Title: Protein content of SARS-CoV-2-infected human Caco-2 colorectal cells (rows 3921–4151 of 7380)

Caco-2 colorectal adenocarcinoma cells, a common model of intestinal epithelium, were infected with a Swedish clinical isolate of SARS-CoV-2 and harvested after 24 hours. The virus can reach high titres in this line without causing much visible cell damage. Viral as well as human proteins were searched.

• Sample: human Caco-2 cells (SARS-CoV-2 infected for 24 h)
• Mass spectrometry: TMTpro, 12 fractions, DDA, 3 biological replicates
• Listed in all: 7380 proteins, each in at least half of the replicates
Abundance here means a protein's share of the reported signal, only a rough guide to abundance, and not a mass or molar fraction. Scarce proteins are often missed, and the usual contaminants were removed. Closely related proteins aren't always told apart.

3921. POLA2; 20 ppm
3922. UQCRFS1; 20 ppm
3923. SRBD1; 20 ppm
3924. TENT4B; 20 ppm
3925. NEMP1; 20 ppm
3926. SLC29A1; 20 ppm
3927. POGLUT2; 20 ppm
3928. DNPH1; 20 ppm
3929. HSD17B8; 20 ppm
3930. ADAM17; 20 ppm
3931. GTF2H3; 20 ppm
3932. ASCC1; 20 ppm
3933. ALDH1A2; 19 ppm
3934. VIPAS39; 19 ppm
3935. SNX18; 19 ppm
3936. ADPRS; 19 ppm
3937. FAM32A; 19 ppm
3938. PUS7L; 19 ppm
3939. TESC; 19 ppm
3940. ARFIP2; 19 ppm
3941. ANAPC5; 19 ppm
3942. EMC3; 19 ppm
3943. RREB1; 19 ppm
3944. TRIM21; 19 ppm
3945. SIL1; 19 ppm
3946. LRRC57; 19 ppm
3947. GDAP1; 19 ppm
3948. TTI2; 19 ppm
3949. VTI1A; 19 ppm
3950. ZC3H7B; 19 ppm
3951. TLK2; 19 ppm
3952. RBMX2; 19 ppm
3953. TPBG; 19 ppm
3954. GAB1; 19 ppm
3955. MBD2; 19 ppm
3956. CGAS; 19 ppm
3957. SPRYD7; 19 ppm
3958. SUMO2; 19 ppm
3959. MGME1; 19 ppm
3960. UHRF2; 19 ppm
3961. CD74; 19 ppm
3962. SFXN2; 19 ppm
3963. NDUFAF3; 19 ppm
3964. TRAPPC1; 19 ppm
3965. PTRHD1; 19 ppm
3966. FARS2; 19 ppm
3967. PRCC; 19 ppm
3968. MSL1; 19 ppm
3969. GGT1; 19 ppm
3970. PFDN6; 19 ppm
3971. ALAD; 19 ppm
3972. CHD3; 19 ppm
3973. METTL3; 19 ppm
3974. RAB29; 19 ppm
3975. RAB39A; 19 ppm
3976. C1D; 19 ppm
3977. DMAP1; 19 ppm
3978. NVL; 19 ppm
3979. C2CD5; 19 ppm
3980. ARHGEF12; 19 ppm
3981. FYCO1; 19 ppm
3982. SURF4; 19 ppm
3983. D2HGDH; 19 ppm
3984. TRIM29; 19 ppm
3985. TMEM41A; 19 ppm
3986. USP36; 19 ppm
3987. CDC34; 19 ppm
3988. FAM177A1; 19 ppm
3989. CENPB; 19 ppm
3990. AKAP17A; 19 ppm
3991. ZMYND11; 19 ppm
3992. ETFDH; 19 ppm
3993. PAPSS2; 19 ppm
3994. CALCOCO2; 19 ppm
3995. TMEM201; 19 ppm
3996. NOM1; 19 ppm
3997. ITGB6; 19 ppm
3998. YIF1A; 19 ppm
3999. MTG2; 19 ppm
4000. AIF1L; 19 ppm
4001. BECN1; 19 ppm
4002. TAF6L; 19 ppm
4003. GABPA; 19 ppm
4004. VILL; 19 ppm
4005. DPY19L1; 19 ppm
4006. RRP8; 19 ppm
4007. COX7B; 18 ppm
4008. ARHGAP8; 18 ppm
4009. MAP3K7; 18 ppm
4010. PAXBP1; 18 ppm
4011. AP1G2; 18 ppm
4012. SDHD; 18 ppm
4013. TOR3A; 18 ppm
4014. TMEM62; 18 ppm
4015. TRIM26; 18 ppm
4016. AKR1C1; 18 ppm
4017. UBQLN2; 18 ppm
4018. LANCL1; 18 ppm
4019. ELMO2; 18 ppm
4020. TIMM29; 18 ppm
4021. NT5E; 18 ppm
4022. TRAF2; 18 ppm
4023. COQ5; 18 ppm
4024. MARS2; 18 ppm
4025. DHRS4; 18 ppm
4026. AK6; 18 ppm
4027. NABP2; 18 ppm
4028. AAGAB; 18 ppm
4029. CDC20; 18 ppm
4030. RABAC1; 18 ppm
4031. RBMS2; 18 ppm
4032. IFIT2; 18 ppm
4033. UBE2E1; 18 ppm
4034. TRIP4; 18 ppm
4035. TLE3; 18 ppm
4036. MRPS17; 18 ppm
4037. AZGP1; 18 ppm
4038. USP19; 18 ppm
4039. TFAP2C; 18 ppm
4040. MBD4; 18 ppm
4041. CISD3; 18 ppm
4042. MID1; 18 ppm
4043. UNC119B; 18 ppm
4044. PRKCA; 18 ppm
4045. UBE4B; 18 ppm
4046. OTULIN; 18 ppm
4047. SRP19; 18 ppm
4048. BAX; 18 ppm
4049. PPM1F; 18 ppm
4050. GPAT4; 18 ppm
4051. HSP90B2P; 18 ppm
4052. POU2F1; 18 ppm
4053. RAD51; 18 ppm
4054. OTUD4; 18 ppm
4055. UBE2D2; 18 ppm
4056. ZNF687; 18 ppm
4057. SPP1; 18 ppm
4058. MPHOSPH6; 18 ppm
4059. HDAC3; 18 ppm
4060. EIPR1; 18 ppm
4061. CHST13; 18 ppm
4062. SCFD2; 18 ppm
4063. EMILIN2; 18 ppm
4064. PDF; 18 ppm
4065. MAEA; 18 ppm
4066. GRAMD1A; 18 ppm
4067. MAX; 18 ppm
4068. UBE2S; 18 ppm
4069. NRAS; 18 ppm
4070. OSBPL11; 18 ppm
4071. STK39; 18 ppm
4072. IMP3; 18 ppm
4073. DR1; 18 ppm
4074. SRCAP; 18 ppm
4075. TMEM209; 18 ppm
4076. CDK4; 18 ppm
4077. MACC1; 18 ppm
4078. TRAPPC4; 18 ppm
4079. SH3PXD2B; 18 ppm
4080. TAOK1; 18 ppm
4081. ENSA; 18 ppm
4082. MCM3AP; 18 ppm
4083. ROR1; 17 ppm
4084. CLTCL1; 17 ppm
4085. FIBP; 17 ppm
4086. OSTF1; 17 ppm
4087. FBXL18; 17 ppm
4088. RBBP9; 17 ppm
4089. NDUFAB1; 17 ppm
4090. DAPK1; 17 ppm
4091. SRA1; 17 ppm
4092. LENG8; 17 ppm
4093. CCDC9; 17 ppm
4094. DGUOK; 17 ppm
4095. PEX13; 17 ppm
4096. RING1; 17 ppm
4097. PPP1R21; 17 ppm
4098. RANBP9; 17 ppm
4099. SLC38A9; 17 ppm
4100. PLPP2; 17 ppm
4101. ARHGEF18; 17 ppm
4102. CHTF18; 17 ppm
4103. PEX16; 17 ppm
4104. ATRAID; 17 ppm
4105. GPATCH8; 17 ppm
4106. ALG3; 17 ppm
4107. PPIE; 17 ppm
4108. TNRC6B; 17 ppm
4109. HAUS4; 17 ppm
4110. DDX31; 17 ppm
4111. GLCE; 17 ppm
4112. DOCK1; 17 ppm
4113. STK4; 17 ppm
4114. RBPMS; 17 ppm
4115. TRAM2; 17 ppm
4116. STK10; 17 ppm
4117. GLE1; 17 ppm
4118. PINX1; 17 ppm
4119. DDX49; 17 ppm
4120. NOA1; 17 ppm
4121. CHURC1; 17 ppm
4122. PPOX; 17 ppm
4123. SHOC2; 17 ppm
4124. FITM2; 17 ppm
4125. TMEM205; 17 ppm
4126. ACTR10; 17 ppm
4127. TMEM223; 17 ppm
4128. IRF9; 17 ppm
4129. RHOC; 17 ppm
4130. DMAC2L; 17 ppm
4131. ANKS1A; 17 ppm
4132. ANKRD54; 17 ppm
4133. YEATS4; 17 ppm
4134. EHBP1; 17 ppm
4135. PPP1R9A; 17 ppm
4136. DDC; 17 ppm
4137. GDE1; 17 ppm
4138. SS18L1; 17 ppm
4139. PSEN1; 17 ppm
4140. CDYL; 17 ppm
4141. HIC2; 17 ppm
4142. MTG1; 17 ppm
4143. MED15; 17 ppm
4144. AFG2A; 17 ppm
4145. PROSER2; 17 ppm
4146. FTL; 17 ppm
4147. WDR37; 17 ppm
4148. TRIM56; 17 ppm
4149. FAM91A1; 17 ppm
4150. PPP1R3D; 17 ppm
4151. USP3; 17 ppm